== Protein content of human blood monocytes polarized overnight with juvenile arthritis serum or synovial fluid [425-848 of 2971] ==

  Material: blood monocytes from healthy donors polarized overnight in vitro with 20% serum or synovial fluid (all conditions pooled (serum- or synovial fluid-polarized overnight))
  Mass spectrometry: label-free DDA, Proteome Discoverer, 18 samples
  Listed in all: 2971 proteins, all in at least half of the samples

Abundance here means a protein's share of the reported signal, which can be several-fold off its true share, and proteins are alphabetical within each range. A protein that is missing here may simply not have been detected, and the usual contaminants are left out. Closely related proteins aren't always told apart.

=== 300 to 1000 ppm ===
  ANP32E (Acidic leucine-rich nuclear phosphoprotein 32 family member E)
  ANXA7 (Annexin A7)
  APRT (Adenine phosphoribosyltransferase)
  BZW1 (eIF5-mimic protein 2)
  CALD1 (Caldesmon)
  COPA (Coatomer subunit alpha)
  COPB2 (Coatomer subunit beta')
  COPG1 (Coatomer subunit gamma-1)
  DDX5 (Probable ATP-dependent RNA helicase DDX5)
  DEK (Protein DEK)
  EIF4G1 (Eukaryotic translation initiation factor 4 gamma 1)
  EIF4H (Eukaryotic translation initiation factor 4H)
  ETFB (Electron transfer flavoprotein subunit beta)
  FCER1G (High affinity immunoglobulin epsilon receptor subunit gamma)
  FH (Fumarate hydratase, mitochondrial)
  GAA (Lysosomal alpha-glucosidase)
  GCA (Grancalcin)
  HEXB (Beta-hexosaminidase subunit beta)
  HMGN2 (Non-histone chromosomal protein HMG-17)
  HNRNPF (Heterogeneous nuclear ribonucleoprotein F)
  HNRNPH1 (Heterogeneous nuclear ribonucleoprotein H)
  HPRT1 (Hypoxanthine-guanine phosphoribosyltransferase)
  IFI16 (Gamma-interferon-inducible protein 16)
  LRRC59 (Leucine-rich repeat-containing protein 59)
  MMRN1 (Multimerin-1)
  MYO1G (Unconventional myosin-Ig)
  NACA (Nascent polypeptide-associated complex subunit alpha)
  NAPA (Alpha-soluble NSF attachment protein)
  PCBP2 (Poly(rC)-binding protein 2)
  PSMA2 (Proteasome subunit alpha type-2)
  PSMB4 (Proteasome subunit beta type-4)
  PSMC2 (26S proteasome regulatory subunit 7)
  PTGES3 (Prostaglandin E synthase 3)
  RAB14 (Ras-related protein Rab-14)
  RCSD1 (CapZ-interacting protein)
  RPL10A (Large ribosomal subunit protein uL1)
  RPL23A (Large ribosomal subunit protein uL23)
  RPL26 (Large ribosomal subunit protein uL24)
  RPL34 (Large ribosomal subunit protein eL34)
  S100A12 (Protein S100-A12)
  SEC31A (Protein transport protein Sec31A)
  SRSF10 (Serine/arginine-rich splicing factor 10)
  TOM1 (Target of Myb1 membrane trafficking protein)
  TRIM28 (Transcription intermediary factor 1-beta)
  TWF2 (Twinfilin-2)
  U2AF2 (Splicing factor U2AF 65 kDa subunit)
  UGGT1 (UDP-glucose:glycoprotein glucosyltransferase 1)
  UQCRC1 (Cytochrome b-c1 complex subunit 1, mitochondrial)
  UTRN (Utrophin)

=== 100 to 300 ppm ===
  AARS1 (Alanine--tRNA ligase, cytoplasmic)
  ABRACL (Costars family protein ABRACL)
  ACAA2 (3-ketoacyl-CoA thiolase, mitochondrial)
  ACAT1 (Acetyl-CoA acetyltransferase, mitochondrial)
  ACIN1 (Apoptotic chromatin condensation inducer in the nucleus)
  ACSL4 (Long-chain-fatty-acid--CoA ligase 4)
  ADA (Adenosine deaminase)
  ADGRE5 (Adhesion G protein-coupled receptor E5)
  ADH5 (Alcohol dehydrogenase class-3)
  ADSS2 (Adenylosuccinate synthetase isozyme 2)
  AKR1A1 (Aldo-keto reductase family 1 member A1)
  ALAD (Delta-aminolevulinic acid dehydratase)
  ALDH9A1 (4-trimethylaminobutyraldehyde dehydrogenase)
  AMPD2 (AMP deaminase 2)
  ANXA11 (Annexin A11)
  APEH (Acylamino-acid-releasing enzyme)
  API5 (Apoptosis inhibitor 5)
  APMAP (Adipocyte plasma membrane-associated protein)
  ARCN1 (Coatomer subunit delta)
  ARF4 (ADP-ribosylation factor 4)
  ARFGAP3 (ADP-ribosylation factor GTPase-activating protein 3)
  ARHGAP4 (Rho GTPase-activating protein 4)
  ARHGAP45 (Rho GTPase-activating protein 45)
  ARHGEF1 (Rho guanine nucleotide exchange factor 1)
  ARHGEF2 (Rho guanine nucleotide exchange factor 2)
  ATG3 (Ubiquitin-like-conjugating enzyme ATG3)
  ATIC (Bifunctional purine biosynthesis protein ATIC)
  ATL3 (Atlastin-3)
  ATP1B3 (Sodium/potassium-transporting ATPase subunit beta-3)
  ATP2A2 (Sarcoplasmic/endoplasmic reticulum calcium ATPase 2)
  ATP2A3 (Sarcoplasmic/endoplasmic reticulum calcium ATPase 3)
  ATP5F1C (ATP synthase F(1) complex subunit gamma, mitochondrial)
  ATP5F1D (ATP synthase F(1) complex subunit delta, mitochondrial)
  ATP5PB (ATP synthase peripheral stalk subunit b, mitochondrial)
  ATP5PF (ATP synthase peripheral stalk subunit F6, mitochondrial)
  ATP6V1C1 (V-type proton ATPase subunit C 1)
  ATP6V1G1 (V-type proton ATPase subunit G 1)
  BANF1 (Barrier-to-autointegration factor)
  BAX (Apoptosis regulator BAX)
  BLVRA (Biliverdin reductase A)
  C1QBP (Complement component 1 Q subcomponent-binding protein, mitochondrial)
  CAB39 (Calcium-binding protein 39)
  CAPRIN1 (Caprin-1)
  CAPZA2 (F-actin-capping protein subunit alpha-2)
  CBR1 (Carbonyl reductase [NADPH] 1)
  CBX3 (Chromobox protein homolog 3)
  CD36 (Platelet glycoprotein 4)
  CDV3 (Protein CDV3 homolog)
  CHCHD3 (MICOS complex subunit MIC19)
  CHMP4B (Charged multivesicular body protein 4b)
  CNPY3 (Protein canopy homolog 3)
  COMT (Catechol O-methyltransferase)
  CORO1B (Coronin-1B)
  CORO7 (Coronin-7)
  COX6B1 (Cytochrome c oxidase subunit 6B1)
  COX7A2 (Cytochrome c oxidase subunit 7A2, mitochondrial)
  CP (Ceruloplasmin)
  CPPED1 (Serine/threonine-protein phosphatase CPPED1)
  CRKL (Crk-like protein)
  CSE1L (Exportin-2)
  CSK (Tyrosine-protein kinase CSK)
  CSRP1 (Cysteine and glycine-rich protein 1)
  CSTB (Cystatin-B)
  CTSS (Cathepsin S)
  CTTN (Src substrate cortactin)
  CUX1 (Homeobox protein cut-like 1)
  CXCL5 (C-X-C motif chemokine 5)
  CYB5R3 (NADH-cytochrome b5 reductase 3)
  CYBA (Cytochrome b-245 light chain)
  DARS1 (Aspartate--tRNA ligase, cytoplasmic)
  DAZAP1 (DAZ-associated protein 1)
  DCTN1 (Dynactin subunit 1)
  DDB1 (DNA damage-binding protein 1)
  DDOST (Dolichyl-diphosphooligosaccharide--protein glycosyltransferase 48 kDa subunit)
  DDX39B (Spliceosome RNA helicase DDX39B)
  DENR (Density-regulated protein)
  DHX15 (ATP-dependent RNA helicase DHX15)
  DLD (Dihydrolipoyl dehydrogenase, mitochondrial)
  DNAJB11 (DnaJ homolog subfamily B member 11)
  DNAJC8 (DnaJ homolog subfamily C member 8)
  DOCK8 (Dedicator of cytokinesis protein 8)
  DPP3 (Dipeptidyl peptidase 3)
  DPYD (Dihydropyrimidine dehydrogenase [NADP(+)])
  ECH1 (Delta(3,5)-Delta(2,4)-dienoyl-CoA isomerase, mitochondrial)
  ECHS1 (Enoyl-CoA hydratase, mitochondrial)
  EEF1D (Elongation factor 1-delta)
  EFEMP1 (EGF-containing fibulin-like extracellular matrix protein 1)
  EFTUD2 (116 kDa U5 small nuclear ribonucleoprotein component)
  EHD4 (EH domain-containing protein 4)
  EIF2S1 (Eukaryotic translation initiation factor 2 subunit 1)
  EIF2S2 (Eukaryotic translation initiation factor 2 subunit 2)
  EIF2S3 (Eukaryotic translation initiation factor 2 subunit 3)
  EIF3B (Eukaryotic translation initiation factor 3 subunit B)
  EIF3C (Eukaryotic translation initiation factor 3 subunit C)
  EIF3E (Eukaryotic translation initiation factor 3 subunit E)
  EIF3F (Eukaryotic translation initiation factor 3 subunit F)
  EIF3G (Eukaryotic translation initiation factor 3 subunit G)
  EIF3J (Eukaryotic translation initiation factor 3 subunit J)
  EIF3L (Eukaryotic translation initiation factor 3 subunit L)
  EIF4A3 (Eukaryotic initiation factor 4A-III)
  EIF4B (Eukaryotic translation initiation factor 4B)
  ELAVL1 (ELAV-like protein 1)
  ELOB (Elongin-B)
  EPB41L3 (Band 4.1-like protein 3)
  EPRS1 (Bifunctional glutamate/proline--tRNA ligase)
  ERAP1 (Endoplasmic reticulum aminopeptidase 1)
  ERO1A (ERO1-like protein alpha)
  ERP44 (Endoplasmic reticulum resident protein 44)
  ESD (S-formylglutathione hydrolase)
  ESYT1 (Extended synaptotagmin-1)
  ETFA (Electron transfer flavoprotein subunit alpha, mitochondrial)
  EWSR1 (RNA-binding protein EWS)
  FARSB (Phenylalanine--tRNA ligase beta subunit)
  FASN (Fatty acid synthase)
  FKBP4 (Peptidyl-prolyl cis-trans isomerase FKBP4)
  FUS (RNA-binding protein FUS)
  FYB1 (FYN-binding protein 1)
  G3BP1 (Ras GTPase-activating protein-binding protein 1)
  GATD3 (Glutamine amidotransferase-like class 1 domain-containing protein 3, mitochondrial)
  GBA1 (Lysosomal acid glucosylceramidase)
  GBP1 (Guanylate-binding protein 1)
  GDI1 (Rab GDP dissociation inhibitor alpha)
  GIMAP1 (GTPase IMAP family member 1)
  GIMAP4 (GTPase IMAP family member 4)
  GLIPR2 (Golgi-associated plant pathogenesis-related protein 1)
  GLO1 (Lactoylglutathione lyase)
  GLOD4 (Glyoxalase domain-containing protein 4)
  GLRX (Glutaredoxin-1)
  GLUL (Glutamine synthetase)
  GNS (N-acetylglucosamine-6-sulfatase)
  GP1BA (Platelet glycoprotein Ib alpha chain)
  GP1BB (Platelet glycoprotein Ib beta chain)
  GPX4 (Phospholipid hydroperoxide glutathione peroxidase GPX4)
  GRHPR (Glyoxylate reductase/hydroxypyruvate reductase)
  GRN (Progranulin)
  GSR (Glutathione reductase, mitochondrial)
  GSTK1 (Glutathione S-transferase kappa 1)
  H1-0 (Histone H1.0)
  H1-10 (Histone H1.10)
  H2AC20 (Histone H2A type 2-C)
  H2AC21 (Histone H2A type 2-B)
  H2BC26 (Histone H2B type 3-B)
  HADH (Hydroxyacyl-coenzyme A dehydrogenase, mitochondrial)
  HARS1 (Histidine--tRNA ligase, cytoplasmic)
  HCK (Tyrosine-protein kinase HCK)
  HINT1 (Adenosine 5'-monophosphoramidase HINT1)
  HLA-A (HLA class I histocompatibility antigen, A alpha chain)
  HMOX1 (Heme oxygenase 1)
  HNRNPA0 (Heterogeneous nuclear ribonucleoprotein A0)
  HNRNPAB (Heterogeneous nuclear ribonucleoprotein A/B)
  HNRNPDL (Heterogeneous nuclear ribonucleoprotein D-like)
  HNRNPH2 (Heterogeneous nuclear ribonucleoprotein H2)
  HNRNPH3 (Heterogeneous nuclear ribonucleoprotein H3)
  HNRNPUL1 (Heterogeneous nuclear ribonucleoprotein U-like protein 1)
  HRG (Histidine-rich glycoprotein)
  HSD17B10 (3-hydroxyacyl-CoA dehydrogenase type-2)
  HSD17B4 (Peroxisomal multifunctional enzyme type 2)
  HSPB1 (Heat shock protein beta-1)
  HSPH1 (Heat shock protein 105 kDa)
  ICAM1 (Intercellular adhesion molecule 1)
  ICAM3 (Intercellular adhesion molecule 3)
  IDH3A (Isocitrate dehydrogenase [NAD] subunit alpha, mitochondrial)
  IL16 (Pro-interleukin-16)
  ILF2 (Interleukin enhancer-binding factor 2)
  IMPDH2 (Inosine-5'-monophosphate dehydrogenase 2)
  IPO5 (Importin-5)
  IPO7 (Importin-7)
  IST1 (IST1 homolog)
  ITGA5 (Integrin alpha-5)
  ITGAL (Integrin alpha-L)
  ITGAX (Integrin alpha-X)
  KARS1 (Lysine--tRNA ligase)
  KCNAB2 (Voltage-gated potassium channel subunit beta-2)
  KHDRBS1 (KH domain-containing, RNA-binding, signal transduction-associated protein 1)
  KIF5B (Kinesin-1 heavy chain)
  KTN1 (Kinectin)
  LAMP1 (Lysosome-associated membrane glycoprotein 1)
  LBR (Delta(14)-sterol reductase LBR)
  LCP2 (Lymphocyte cytosolic protein 2)
  LIMS1 (LIM and senescent cell antigen-like-containing domain protein 1)
  LMAN2 (Vesicular integral-membrane protein VIP36)
  LONP1 (Lon protease homolog, mitochondrial)
  LRP1 (Prolow-density lipoprotein receptor-related protein 1)
  LRPPRC (Leucine-rich PPR motif-containing protein, mitochondrial)
  LTBP1 (Latent-transforming growth factor beta-binding protein 1)
  MAN2B1 (Lysosomal alpha-mannosidase)
  MANF (Mesencephalic astrocyte-derived neurotrophic factor)
  MAP4 (Microtubule-associated protein 4)
  MARCKSL1 (MARCKS-related protein)
  MAT2A (S-adenosylmethionine synthase isoform type-2)
  ME2 (NAD-dependent malic enzyme, mitochondrial)
  MICAL1 ([F-actin]-monooxygenase MICAL1)
  MIF (Macrophage migration inhibitory factor)
  MLEC (Malectin)
  MT-CO2 (Cytochrome c oxidase subunit 2)
  MTAP (S-methyl-5'-thioadenosine phosphorylase)
  MTDH (Protein LYRIC)
  MYO18A (Unconventional myosin-XVIIIa)
  NANS (N-acetylneuraminate-9-phosphate synthase)
  NAPRT (Nicotinate phosphoribosyltransferase)
  NARS1 (Asparagine--tRNA ligase, cytoplasmic)
  NASP (Nuclear autoantigenic sperm protein)
  NCF1C (Putative neutrophil cytosol factor 1C)
  NFKB1 (Nuclear factor NF-kappa-B p105 subunit)
  NIBAN2 (Protein Niban 2)
  NSF (Vesicle-fusing ATPase)
  NSFL1C (NSFL1 cofactor p47)
  NUCB1 (Nucleobindin-1)
  NUDC (Nuclear migration protein nudC)
  NUFIP2 (FMR1-interacting protein NUFIP2)
  NUP210 (Nuclear pore membrane glycoprotein 210)
  NUTF2 (Nuclear transport factor 2)
  OGDH (2-oxoglutarate dehydrogenase complex component E1)
  OLA1 (Obg-like ATPase 1)
  OTUB1 (Ubiquitin thioesterase OTUB1)
  PACSIN2 (Protein kinase C and casein kinase substrate in neurons protein 2)
  PAFAH1B2 (Platelet-activating factor acetylhydrolase IB subunit alpha2)
  PAICS (Bifunctional phosphoribosylaminoimidazole carboxylase/phosphoribosylaminoimidazole succinocarboxamide synthetase)
  PARP1 (Poly [ADP-ribose] polymerase 1)
  PCNA (Proliferating cell nuclear antigen)
  PDCD10 (Programmed cell death protein 10)
  PDLIM5 (PDZ and LIM domain protein 5)
  PDXK (Pyridoxal kinase)
  PEA15 (Astrocytic phosphoprotein PEA-15)
  PECAM1 (Platelet endothelial cell adhesion molecule)
  PEPD (Xaa-Pro dipeptidase)
  PFKL (ATP-dependent 6-phosphofructokinase, liver type)
  PGLS (6-phosphogluconolactonase)
  PGM2 (Phosphopentomutase)
  PHB2 (Prohibitin-2)
  PICALM (Phosphatidylinositol-binding clathrin assembly protein)
  PIP4K2A (Phosphatidylinositol 5-phosphate 4-kinase type-2 alpha)
  PLAUR (Urokinase plasminogen activator surface receptor)
  PLBD1 (Phospholipase B-like 1)
  PLEKHO2 (Pleckstrin homology domain-containing family O member 2)
  PLIN2 (Perilipin-2)
  PON1 (Serum paraoxonase/arylesterase 1)
  PPA1 (Inorganic pyrophosphatase)
  PPIF (Peptidyl-prolyl cis-trans isomerase F, mitochondrial)
  PPP1CA (Serine/threonine-protein phosphatase PP1-alpha catalytic subunit)
  PPP1R18 (Phostensin)
  PPP3R1 (Calcineurin subunit B type 1)
  PRDX2 (Peroxiredoxin-2)
  PRKCD (Protein kinase C delta type)
  PRPF8 (Pre-mRNA-processing-splicing factor 8)
  PRTN3 (Myeloblastin)
  PSMB10 (Proteasome subunit beta type-10)
  PSMB3 (Proteasome subunit beta type-3)
  PSMB8 (Proteasome subunit beta type-8)
  PSMB9 (Proteasome subunit beta type-9)
  PSMC1 (26S proteasome regulatory subunit 4)
  PSMC3 (26S proteasome regulatory subunit 6A)
  PSMC4 (26S proteasome regulatory subunit 6B)
  PSMC5 (26S proteasome regulatory subunit 8)
  PSMC6 (26S proteasome regulatory subunit 10B)
  PSMD1 (26S proteasome non-ATPase regulatory subunit 1)
  PSMD11 (26S proteasome non-ATPase regulatory subunit 11)
  PSMD12 (26S proteasome non-ATPase regulatory subunit 12)
  PSMD7 (26S proteasome non-ATPase regulatory subunit 7)
  PSPC1 (Paraspeckle component 1)
  PTPN11 (Tyrosine-protein phosphatase non-receptor type 11)
  PTPRJ (Receptor-type tyrosine-protein phosphatase eta)
  PYGB (Glycogen phosphorylase, brain form)
  RAB10 (Ras-related protein Rab-10)
  RAB18 (Ras-related protein Rab-18)
  RAB1A (Ras-related protein Rab-1A)
  RAB27B (Ras-related protein Rab-27B)
  RAB5C (Ras-related protein Rab-5C)
  RANBP1 (Ran-specific GTPase-activating protein)
  RAP1B (Ras-related protein Rap-1b)
  RARS1 (Arginine--tRNA ligase, cytoplasmic)
  RBM14 (RNA-binding protein 14)
  RBM3 (RNA-binding protein 3)
  RBM8A (RNA-binding protein 8A)
  RCC2 (Protein RCC2)
  RELA (Transcription factor p65)
  RETREG3 (Reticulophagy regulator 3)
  RHOG (Rho-related GTP-binding protein RhoG)
  RPL10 (Large ribosomal subunit protein uL16)
  RPL11 (Large ribosomal subunit protein uL5)
  RPL13 (Large ribosomal subunit protein eL13)
  RPL15 (Large ribosomal subunit protein eL15)
  RPL17 (Large ribosomal subunit protein uL22)
  RPL18 (Large ribosomal subunit protein eL18)
  RPL22 (Large ribosomal subunit protein eL22)
  RPL23 (Large ribosomal subunit protein uL14)
  RPL28 (Large ribosomal subunit protein eL28)
  RPL30 (Large ribosomal subunit protein eL30)
  RPL31 (Large ribosomal subunit protein eL31)
  RPL32 (Large ribosomal subunit protein eL32)
  RPL35A (Large ribosomal subunit protein eL33)
  RPL8 (Large ribosomal subunit protein uL2)
  RPL9 (Large ribosomal subunit protein uL6)
  RPS10 (Small ribosomal subunit protein eS10)
  RPS11 (Small ribosomal subunit protein uS17)
  RPS13 (Small ribosomal subunit protein uS15)
  RPS15A (Small ribosomal subunit protein uS8)
  RPS16 (Small ribosomal subunit protein uS9)
  RPS26 (Small ribosomal subunit protein eS26)
  RSU1 (Ras suppressor protein 1)
  RTCB (RNA-splicing ligase RtcB homolog)
  RUVBL1 (RuvB-like 1)
  SAA4 (Serum amyloid A-4 protein)
  SAMSN1 (SAM domain-containing protein SAMSN-1)
  SARNP (SAP domain-containing ribonucleoprotein)
  SARS1 (Serine--tRNA ligase, cytoplasmic)
  SASH3 (SAM and SH3 domain-containing protein 3)
  SCFD1 (Sec1 family domain-containing protein 1)
  SCP2 (Sterol carrier protein 2)
  SEC22B (Vesicle-trafficking protein SEC22b)
  SEC61A1 (Protein transport protein Sec61 subunit alpha isoform 1)
  SEPTIN2 (Septin-2)
  SEPTIN7 (Septin-7)
  SEPTIN9 (Septin-9)
  SERPINB6 (Serpin B6)
  SF1 (Splicing factor 1)
  SF3A1 (Splicing factor 3A subunit 1)
  SF3B2 (Splicing factor 3B subunit 2)
  SF3B3 (Splicing factor 3B subunit 3)
  SH3BP1 (SH3 domain-binding protein 1)
  SHTN1 (Shootin-1)
  SKAP2 (Src kinase-associated phosphoprotein 2)
  SLC2A3 (Solute carrier family 2, facilitated glucose transporter member 3)
  SLC3A2 (Amino acid transporter heavy chain SLC3A2)
  SNAP23 (Synaptosomal-associated protein 23)
  SNRNP200 (U5 small nuclear ribonucleoprotein 200 kDa helicase)
  SNRPA1 (U2 small nuclear ribonucleoprotein A')
  SNRPD2 (Small nuclear ribonucleoprotein Sm D2)
  SNRPD3 (Small nuclear ribonucleoprotein Sm D3)
  SNX2 (Sorting nexin-2)
  SPTAN1 (Spectrin alpha chain, non-erythrocytic 1)
  SRI (Sorcin)
  SRP14 (Signal recognition particle 14 kDa protein)
  SRP9 (Signal recognition particle 9 kDa protein)
  SRRM2 (Serine/arginine repetitive matrix protein 2)
  SRRT (Serrate RNA effector molecule homolog)
  SSR1 (Translocon-associated protein subunit alpha)
  STEAP3 (Metalloreductase STEAP3)
  STRAP (Serine-threonine kinase receptor-associated protein)
  SWAP70 (Switch-associated protein 70)
  SYK (Tyrosine-protein kinase SYK)
  TARS1 (Threonine--tRNA ligase 1, cytoplasmic)
  TBXAS1 (Thromboxane-A synthase)
  TES (Testin)
  THEMIS2 (Protein THEMIS2)
  THRAP3 (Thyroid hormone receptor-associated protein 3)
  TLR2 (Toll-like receptor 2)
  TMA7 (Translation machinery-associated protein 7)
  TMED10 (Transmembrane emp24 domain-containing protein 10)
  TMED9 (Transmembrane emp24 domain-containing protein 9)
  TMX1 (Thioredoxin-related transmembrane protein 1)
  TNFAIP8 (Tumor necrosis factor alpha-induced protein 8)
  TNS3 (Tensin-3)
  TPK1 (Thiamine pyrophosphokinase 1)
  TPP1 (Tripeptidyl-peptidase 1)
  TPP2 (Tripeptidyl-peptidase 2)
  TPR (Nucleoprotein TPR)
  TSN (Translin)
  TXNDC12 (Thioredoxin domain-containing protein 12)
  TXNDC5 (Thioredoxin domain-containing protein 5)
  TXNRD1 (Thioredoxin reductase 1, cytoplasmic)
  UFM1 (Ubiquitin-fold modifier 1)
  UNC13D (Protein unc-13 homolog D)
  UQCRC2 (Cytochrome b-c1 complex subunit 2, mitochondrial)
  USO1 (General vesicular transport factor p115)
  USP15 (Ubiquitin carboxyl-terminal hydrolase 15)
  USP5 (Ubiquitin carboxyl-terminal hydrolase 5)
  VAMP8 (Vesicle-associated membrane protein 8)
  VAPA (Vesicle-associated membrane protein-associated protein A)
  VAT1 (Synaptic vesicle membrane protein VAT-1 homolog)
  VDAC1 (Non-selective voltage-gated ion channel VDAC1)
  VDAC2 (Non-selective voltage-gated ion channel VDAC2)
  WASF2 (Actin-binding protein WASF2)
  WIPF1 (WAS/WASL-interacting protein family member 1)
  XPO1 (Exportin-1)